== VITISV_009130 (Nodulin-related protein 1) in Vitis vinifera [A5BTC8] ==

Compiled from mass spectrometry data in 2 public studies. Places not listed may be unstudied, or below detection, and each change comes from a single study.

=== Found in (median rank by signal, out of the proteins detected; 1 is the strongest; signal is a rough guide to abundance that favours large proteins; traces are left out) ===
• leaf petiole	no. 40 of 3900 (1 study)
• leaf petiole (Vitis vinifera with Grapevine red blotch virus)	no. 77 of 4000 (1 study)
• leaf (Vitis vinifera with Grapevine red blotch virus)	no. 320 of 3000 (1 study)
• leaf	no. 320 of 2900 (1 study)
• young leaf	no. 390 of 2400 (1 study)
• young leaf (Vitis vinifera with Grapevine red blotch virus)	no. 480 of 2400 (1 study)
• berry skin	no. 600 of 940 (1 study)